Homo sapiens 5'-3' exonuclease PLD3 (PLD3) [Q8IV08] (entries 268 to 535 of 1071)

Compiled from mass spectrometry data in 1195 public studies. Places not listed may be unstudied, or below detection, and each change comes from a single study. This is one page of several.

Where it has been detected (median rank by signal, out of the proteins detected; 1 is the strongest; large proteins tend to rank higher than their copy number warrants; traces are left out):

- colon  rank 1400 of 4400 (7 studies, 620 to 3000)
- HCT-15 cells  rank 1600 of 5900 (2 studies, 1300 to 2000)
- C-28/I2 cells  rank 1300 of 3800 (1 study)
- fibroblasts  rank 1600 of 5700 (6 studies, 580 to 3900)
- pleura  rank 1600 of 5500 (1 study)
- retinal pigment epithelium  rank 1800 of 7100 (1 study)
- EBC-1 cells  rank 1800 of 7100 (1 study)
- brain  rank 1400 of 4500 (4 studies, 1100 to 2200)
- skin fibroblasts  rank 1400 of 4400 (7 studies, 390 to 3100)
- bone marrow stromal stem cells  rank 1300 of 3700 (1 study)
- HEK293 cells  rank 1700 of 6000 (46 studies, middle half 800 to 2100)
- fibroblastic foci  rank 970 of 2000 (2 studies, 710 to 1200)
- stem cell-derived cardiomyocyte aggregates  rank 1400 of 4000 (1 study)
- dermal microvascular endothelial cells  rank 1800 of 6700 (2 studies, 1700 to 1900)
- LNCaP cells  rank 1700 of 6000 (7 studies, 1300 to 2900)
- Burkitt lymphoma tumor  rank 1500 of 4900 (1 study)
- SK-N-SH cells (Homo sapiens with Severe acute respiratory syndrome coronavirus 2)  rank 1500 of 4600 (1 study)
- BJ-5ta cells  rank 1800 of 6400 (1 study)
- breast  rank 1700 of 5900 (3 studies, 1300 to 2500)
- SaOS-2 cells  rank 1800 of 7000 (1 study)
- mature monocyte-derived dendritic cells  rank 1400 of 3800 (1 study)
- CD4+ CAR-T cells  rank 1600 of 5100 (1 study)
- ovarian tumor  rank 1900 of 7300 (3 studies, 1800 to 2400)
- frontal cortex  rank 1400 of 3900 (4 studies, 670 to 2000)
- perirhinal cortex  rank 1500 of 4900 (1 study)
- A549-hACE2 cells  rank 1800 of 6700 (1 study)
- SCC-25 cells  rank 1300 of 3300 (1 study)
- ascending colon  rank 1100 of 2300 (1 study)
- OE33 cells  rank 1600 of 5500 (1 study)
- UPMD2 cells  rank 1200 of 3200 (1 study)
- NCI-H660 cells  rank 2200 of 9500 (1 study)
- cardiac endothelial cells  rank 2000 of 8400 (1 study)
- liver sinusoidal endothelial cells  rank 1800 of 6800 (1 study)
- WaGa cells (Homo sapiens with Merkel cell polyomavirus)  rank 1400 of 4200 (1 study)
- breast tumor  rank 1500 of 4400 (6 studies, 750 to 2900)
- pericytes (Homo sapiens with Human immunodeficiency virus 1 with Severe acute respiratory syndrome coronavirus 2)  rank 1800 of 6500 (1 study)
- SU-DIPGXIII cells  rank 1200 of 2600 (1 study)
- right atrial appendage  rank 1400 of 3900 (1 study)
- CD8+ CAR-T cells  rank 1800 of 6400 (1 study)
- MOLM-13 cells  rank 1700 of 5800 (3 studies, 760 to 2700)
- brain endothelial cells  rank 2100 of 8500 (1 study)
- 293T cells (Homo sapiens with Severe acute respiratory syndrome coronavirus 2)  rank 2000 of 7600 (1 study)
- gastric tumor tissue  rank 870 of 1500 (1 study)
- glioblastoma stem cells  rank 1200 of 2900 (2 studies, 950 to 1500)
- aortic endothelial cells  rank 1800 of 6100 (2 studies, 1500 to 2000)
- ovarian carcinoma  rank 1500 of 4400 (1 study)
- NCI-H23 cells  rank 1700 of 5400 (2 studies, 1500 to 1900)
- BLM cells  rank 2000 of 7700 (1 study)
- AML blasts  rank 1800 of 5800 (2 studies, 1500 to 2000)
- pericytes (Homo sapiens with Severe acute respiratory syndrome coronavirus 2)  rank 1900 of 6500 (1 study)
- SK-MEL-28 cells  rank 2000 of 7000 (2 studies, 1400 to 2600)
- hippocampal graft (Homo sapiens with Mus musculus)  rank 2100 of 7600 (1 study)
- Huh7 cells (Homo sapiens with SARS coronavirus)  rank 1900 of 6500 (1 study)
- monocyte-derived mature dendritic cells (Homo sapiens with Human alphaherpesvirus 1)  rank 1500 of 3900 (1 study)
- midbrain organoids  rank 1600 of 4400 (2 studies, 390 to 2700)
- iPSC-derived neuronal cells  rank 2100 of 7600 (1 study)
- KM12SM cells  rank 1900 of 6700 (1 study)
- liver  rank 1600 of 4800 (18 studies, middle half 1600 to 1900)
- H1688 cells  rank 1100 of 2200 (1 study)
- intestinal organoid monolayers (Homo sapiens with microbial community)  rank 1900 of 6300 (1 study)
- NCH82 cells  rank 1200 of 2600 (1 study)
- tumor pericytes  rank 1800 of 5600 (1 study)
- MM.1S cells  rank 2000 of 6800 (5 studies, 1300 to 4800)
- hippocampus  rank 1600 of 4200 (3 studies, 1200 to 1800)
- HSMM-C3 cells  rank 1500 of 4100 (1 study)
- SK-N-BE(2) cells  rank 2000 of 6600 (2 studies, 1000 to 2900)
- liver endothelial cells  rank 2200 of 8400 (1 study)
- HMEC-1 cells  rank 1400 of 3300 (1 study)
- monocyte-derived mature dendritic cells  rank 1500 of 3900 (1 study)
- bone marrow mesenchymal progenitor cells  rank 1400 of 3500 (1 study)
- prefrontal cortex  rank 1700 of 5100 (2 studies, 1100 to 2400)
- white matter  rank 1500 of 3600 (3 studies, 1500 to 2600)
- A549-hACE2 cells (Homo sapiens with Severe acute respiratory syndrome coronavirus 2)  rank 2000 of 6700 (1 study)
- kidney  rank 1500 of 3600 (6 studies, 940 to 2000)
- DU145 cells  rank 1900 of 6200 (2 studies, 1600 to 2200)
- oral squamous cell carcinoma  rank 1700 of 4600 (1 study)
- MDA-MB-415 cells  rank 1600 of 4000 (1 study)
- nasal epithelium ALI culture  rank 1600 of 4300 (1 study)
- T24 cells  rank 1900 of 5700 (3 studies, 1500 to 3400)
- endothelial cells  rank 1600 of 4300 (1 study)
- hepatocyte spheroids  rank 1400 of 3200 (1 study)
- lymphoma cell lines  rank 2400 of 9100 (1 study)
- RH36 cells  rank 1600 of 4300 (1 study)
- limbal epithelial stem cells  rank 1600 of 4100 (1 study)
- LNCaP AI cells  rank 2000 of 6700 (1 study)
- AC16 cells (Homo sapiens with Severe acute respiratory syndrome coronavirus 2)  rank 1600 of 4400 (1 study)
- SW1463 cells  rank 2300 of 8600 (1 study)
- ARPE-19 cells  rank 2000 of 6600 (2 studies, 1300 to 2700)
- 1411H cells  rank 1100 of 2100 (1 study)
- MRC-5 cells (Homo sapiens with Simian adenovirus Y25 with Severe acute respiratory syndrome coronavirus 2)  rank 1900 of 5900 (1 study)
- primary hepatocytes  rank 1900 of 5400 (2 studies, 1600 to 2100)
- N/TERT-1 keratinocytes  rank 2100 of 6900 (1 study)
- dermis  rank 1300 of 2500 (2 studies, 950 to 1600)
- duodenum  rank 980 of 1500 (1 study)
- SK-N-SH cells (Homo sapiens with Japanese encephalitis virus)  rank 1400 of 3200 (1 study)
- OVSAHO cells  rank 1800 of 5000 (1 study)
- peripheral blood leukemia cells  rank 1900 of 5600 (3 studies, 1900 to 2400)
- PC-3 cells  rank 2100 of 6400 (9 studies, middle half 1200 to 2300)
- podocytes  rank 1300 of 2700 (2 studies, 1200 to 1500)
- Huh7 cells (Homo sapiens with MERS coronavirus)  rank 2200 of 6900 (1 study)
- parietal cortex  rank 1600 of 3700 (1 study)
- A549 cells (Homo sapiens with Human adenovirus C serotype 5)  rank 2000 of 5600 (1 study)
- HFF-1 cells  rank 1800 of 4700 (4 studies, 370 to 2000)
- colorectal tumor  rank 1900 of 5100 (4 studies, 1400 to 2400)
- MDA-MB-231 cells  rank 1800 of 4900 (29 studies, middle half 1400 to 2300)
- occipital cortex  rank 1600 of 3800 (1 study)
- mature monocyte-derived dendritic cells (Homo sapiens with human herpesvirus 2)  rank 1600 of 3800 (1 study)
- colon goblet cells  rank 2200 of 6800 (1 study)
- peripheral blood AML blasts  rank 2000 of 5500 (1 study)
- C3A cells  rank 1600 of 3400 (1 study)
- RERF-LC-KJ cells  rank 1500 of 3300 (1 study)
- amniotic fluid cells  rank 1100 of 1800 (3 studies, 1000 to 1200)
- stratum corneum  rank 1600 of 3500 (1 study)
- VM-Cub-1 cells  rank 1300 of 2400 (1 study)
- frontal lobe  rank 1500 of 3000 (1 study)
- Calu-3 cells (Homo sapiens with Severe acute respiratory syndrome coronavirus 2)  rank 2400 of 7400 (3 studies, 1400 to 3500)
- sensorimotor cortex  rank 1500 of 3200 (1 study)
- olfactory bulb  rank 1500 of 3000 (2 studies, 1200 to 1800)
- nasal epithelium ALI culture (Homo sapiens with Severe acute respiratory syndrome coronavirus 2)  rank 1800 of 4300 (1 study)
- CuFi-5 cells  rank 1700 of 3700 (1 study)
- middle temporal gyrus  rank 1600 of 3200 (1 study)
- subcutaneous adipose tissue  rank 1900 of 4800 (2 studies, 1700 to 2100)
- MRC-5 cells  rank 1600 of 3500 (3 studies, 850 to 1900)
- OKF6/TERT1 cells  rank 1800 of 4100 (1 study)
- H4 neuroglioma cells  rank 1600 of 3500 (1 study)
- monocytes  rank 1500 of 2800 (1 study)
- skeletal muscle  rank 1900 of 4700 (3 studies, 1800 to 2700)
- OMM2.3 cells  rank 1600 of 3300 (1 study)
- KM12L4a cells  rank 2100 of 5600 (1 study)
- epidermal keratinocytes  rank 1600 of 3400 (2 studies, 860 to 2400)
- LS174T cells  rank 2200 of 6000 (1 study)
- A549 cells (Homo sapiens with Influenza A virus)  rank 2600 of 8600 (3 studies, 1300 to 3300)
- pancreatic stellate cells  rank 1800 of 4200 (1 study)
- internal thoracic artery endothelial cells  rank 1500 of 3000 (1 study)
- mural thrombus  rank 1200 of 1700 (1 study)
- RPE1 cells  rank 1900 of 4600 (3 studies, 1800 to 2900)
- gastric cancer cell lines  rank 2400 of 7500 (1 study)
- myoblasts  rank 1500 of 2700 (2 studies, 1100 to 1800)
- OPM-2 cells  rank 2500 of 8100 (1 study)
- HFE cells  rank 1200 of 1700 (1 study)
- A549-ACE2 cells  rank 2200 of 6000 (2 studies, 1900 to 2400)
- LS180 cells  rank 3000 of 11000 (1 study)
- cervical squamous cell carcinoma cells  rank 2300 of 6300 (1 study)
- mitral valve  rank 1500 of 3000 (1 study)
- left ventricle myocardium  rank 1500 of 2800 (1 study)
- foreskin fibroblasts  rank 1600 of 3000 (3 studies, 1100 to 2100)
- SK-N-SH cells (Homo sapiens with West Nile virus)  rank 1600 of 3200 (1 study)
- AGS cells  rank 2100 of 5300 (3 studies, 1800 to 2400)
- head and neck squamous cell carcinoma tumor  rank 2700 of 9200 (1 study)
- SF188 cells  rank 1500 of 2800 (1 study)
- LM2 cells  rank 2500 of 7400 (1 study)
- HepG2 cells  rank 2300 of 6400 (18 studies, middle half 2100 to 2700)
- ECRF24 cells  rank 1700 of 3300 (1 study)
- Mono-Mac-6 cells  rank 2200 of 6000 (1 study)
- prostate cancer organoids  rank 2400 of 7100 (1 study)
- premotor cortex  rank 1800 of 3700 (1 study)
- colorectal adenoma  rank 2100 of 5200 (2 studies, 1600 to 2600)
- NLF cells  rank 1700 of 3600 (1 study)
- JHOC-5 cells  rank 2400 of 6900 (2 studies, 1700 to 3100)
- monocyte-derived mature dendritic cells (Homo sapiens with Human alphaherpesvirus 2)  rank 1800 of 3900 (1 study)
- U2OS cells  rank 2400 of 6500 (12 studies, middle half 2000 to 2900)
- MCF10A cells  rank 2300 of 6300 (7 studies, 1200 to 3900)
- esophageal epithelium  rank 1500 of 2500 (1 study)
- colon mucosa  rank 1800 of 3700 (4 studies, 1200 to 2000)
- dermal lymphatic endothelial cells  rank 2000 of 4600 (1 study)
- Hs 578T cells  rank 2200 of 5800 (1 study)
- adipose-derived stem cells  rank 1600 of 3100 (1 study)
- skin-derived mast cells  rank 1900 of 4100 (1 study)
- ABC-1 cells  rank 1700 of 3300 (1 study)
- leukemic stem/progenitor cells  rank 2600 of 7800 (1 study)
- HEK293T cells  rank 2300 of 5800 (33 studies, middle half 1600 to 2800)
- H226 cells  rank 1700 of 3100 (1 study)
- monocyte-derived dendritic cells  rank 1400 of 2100 (1 study)
- visceral adipose tissue  rank 1500 of 2500 (1 study)
- PeTa cells  rank 1800 of 3700 (1 study)
- patient-derived glioblastoma cells  rank 1900 of 4100 (1 study)
- myospheres  rank 1500 of 2500 (1 study)
- meningioma  rank 1400 of 2100 (1 study)
- U251 cells  rank 2200 of 5400 (3 studies, 2000 to 3600)
- IMR-32 cells  rank 1700 of 3200 (1 study)
- osteosarcoma cells  rank 2500 of 7100 (1 study)
- metastatic tumor  rank 1400 of 2100 (1 study)
- urinary bladder  rank 2000 of 4600 (1 study)
- NCI-H1975 cells  rank 2700 of 7900 (1 study)
- pancreatic stroma  rank 1400 of 2000 (1 study)
- diffuse intrinsic pontine glioma cells  rank 1900 of 3800 (1 study)
- A549-ACE2 cells (Homo sapiens with Severe acute respiratory syndrome-related coronavirus)  rank 2300 of 5700 (1 study)
- tumor  rank 2400 of 6200 (1 study)
- pancreas  rank 2400 of 6200 (3 studies, 1300 to 3300)
- mammary xenograft tumor (Homo sapiens with Mus musculus)  rank 2800 of 8100 (1 study)
- Ishikawa cells  rank 2200 of 5400 (2 studies, 1900 to 2600)
- EGI-1 cells  rank 2300 of 5800 (1 study)
- Ewing sarcoma xenograft tumors (Homo sapiens with Mus musculus)  rank 2300 of 5600 (1 study)
- heart  rank 2000 of 4200 (3 studies, 1600 to 2000)
- MCF-7 cells  rank 2200 of 5200 (24 studies, middle half 1800 to 2700)
- myocardium  rank 1600 of 2800 (1 study)
- myotubes  rank 1500 of 2500 (3 studies, 910 to 1600)
- SW620 cells  rank 2500 of 6800 (3 studies, 2100 to 3400)
- bile duct  rank 2100 of 4600 (1 study)
- placental villi  rank 1800 of 3200 (1 study)
- temporal lobe  rank 1900 of 3800 (1 study)
- RCC4 cells  rank 2500 of 6300 (1 study)
- MO3.13 cells  rank 1700 of 3200 (1 study)
- adipose tissue mast cells  rank 1700 of 3000 (1 study)
- intermediate monocytes  rank 2000 of 4100 (1 study)
- HMy2.C1R cells  rank 2700 of 7700 (1 study)
- 92-1 cells  rank 1700 of 2900 (1 study)
- gingival fibroblasts (Homo sapiens with Human alphaherpesvirus 1)  rank 2300 of 5200 (1 study)
- HFF-1 cells (Homo sapiens with Monkeypox virus)  rank 1700 of 3000 (1 study)
- placenta  rank 1600 of 2500 (1 study)
- DKFZ-BT40 cells  rank 2400 of 5600 (1 study)
- trigeminal ganglion  rank 1500 of 2300 (1 study)
- cerebellum  rank 1900 of 3700 (2 studies, 1300 to 2600)
- motor cortex  rank 1800 of 3000 (1 study)
- 22Rv1 cells  rank 2400 of 5600 (6 studies, 1200 to 3300)
- HCT116 cells  rank 2500 of 6300 (21 studies, middle half 2300 to 3200)
- DLD-1 cells  rank 2800 of 7800 (4 studies, 2600 to 3400)
- DAOY cells  rank 2500 of 5900 (2 studies, 2300 to 2600)
- medulla oblongata  rank 1700 of 2900 (1 study)
- BeWo b30 cells  rank 2000 of 4000 (1 study)
- skin mast cells  rank 1800 of 2900 (1 study)
- kidney tubules  rank 2300 of 5000 (1 study)
- A431 cells  rank 2900 of 7900 (3 studies, 2300 to 2900)
- myoblasts (Homo sapiens with Zika virus)  rank 1900 of 3300 (1 study)
- exocrine pancreas parenchyma  rank 1600 of 2500 (1 study)
- low-grade serous ovarian carcinoma cell lines  rank 2400 of 5500 (1 study)
- high-grade glioma  rank 1900 of 3500 (2 studies, 1500 to 2400)
- Purkinje cells  rank 1900 of 3400 (1 study)
- T47D cells  rank 2300 of 4800 (5 studies, 1300 to 3300)
- mesangial cells  rank 2700 of 6800 (1 study)
- jejunal enteroids  rank 2700 of 6700 (1 study)
- temporal artery  rank 2200 of 4200 (1 study)
- SUM159PT cells  rank 2500 of 5600 (5 studies, 1200 to 4500)
- kidney cortex  rank 2000 of 3600 (2 studies, 590 to 3400)
- synovial membrane  rank 2800 of 7000 (1 study)
- WPMY-1 cells  rank 1900 of 3100 (1 study)
- LM3 cells  rank 2500 of 5300 (1 study)
- LPS141 cells  rank 2800 of 6600 (1 study)
- acute myeloid leukemia cells  rank 2200 of 4300 (1 study)
- A549-ACE2 cells (Homo sapiens with Severe acute respiratory syndrome coronavirus 2)  rank 2600 of 6000 (2 studies, 2400 to 2900)
- hematopoietic stem cells  rank 2000 of 3500 (1 study)
- skeletal muscle myotubes  rank 2000 of 3400 (2 studies, 1800 to 2200)
- T cells  rank 2300 of 4400 (3 studies, 1900 to 3200)
- CD4+ T cells  rank 3000 of 7700 (2 studies, 2300 to 3800)
- cancer cell lines  rank 2900 of 6900 (2 studies, 2000 to 3800)
- intrahepatic cholangiocarcinoma cell lines  rank 1800 of 2700 (1 study)
- exocrine pancreas  rank 2700 of 5800 (2 studies, 2000 to 3300)
- Caco-2 cells  rank 2500 of 5200 (5 studies, 340 to 2900)
- HT-1080 cells  rank 3200 of 8200 (3 studies, 2400 to 3800)
- SK-OV-3 cells  rank 2400 of 4900 (2 studies, 2300 to 2600)
- MKL-1 cells (Homo sapiens with Merkel cell polyomavirus)  rank 2200 of 3900 (1 study)
- endometrium  rank 2200 of 4000 (1 study)
- MelJuSo cells  rank 2900 of 6700 (1 study)
- monocytes (Homo sapiens with Zika virus)  rank 1900 of 2800 (1 study)
- hTERT RPE-1 cells  rank 3100 of 7800 (2 studies, 2400 to 3800)
- MIA PaCa-2 cells  rank 2800 of 6100 (8 studies, middle half 1500 to 3200)
- cultured cancer cells  rank 3200 of 8300 (1 study)
- jejunal mucosa  rank 2800 of 6400 (1 study)
- HAP1 cells  rank 3000 of 7100 (9 studies, middle half 2800 to 3800)
- QBI-293 cells  rank 3000 of 7000 (1 study)
- KM12 cells  rank 2600 of 5500 (2 studies, 1900 to 3400)
- meibomian gland carcinoma cells  rank 2200 of 3800 (1 study)
- HEK293A cells  rank 2400 of 4400 (1 study)
- colorectal cancer organoids  rank 2800 of 6200 (1 study)
- A549 cells (Homo sapiens with Severe acute respiratory syndrome coronavirus 2)  rank 2400 of 4500 (3 studies, 2100 to 2600)
- MDA-MB-468 cells  rank 2900 of 6700 (3 studies, 2700 to 3500)
- hepatocytes  rank 2400 of 4500 (5 studies, 2000 to 2600)
- NCI-H1568 cells  rank 3000 of 7200 (1 study)